Title: trmB – TrmB family transcription regulator TrmB, Haloferax volcanii

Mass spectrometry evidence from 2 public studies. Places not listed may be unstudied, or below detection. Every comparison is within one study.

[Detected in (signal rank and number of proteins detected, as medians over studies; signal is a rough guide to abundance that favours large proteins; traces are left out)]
• cultured cells; #210 of 2200 (1 study)

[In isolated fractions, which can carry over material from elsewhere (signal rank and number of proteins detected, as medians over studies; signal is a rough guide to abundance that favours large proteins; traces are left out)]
• cultured cells, soluble fraction; #310 of 2200 (1 study)
• cultured cells, membranes; #470 of 2200 (1 study)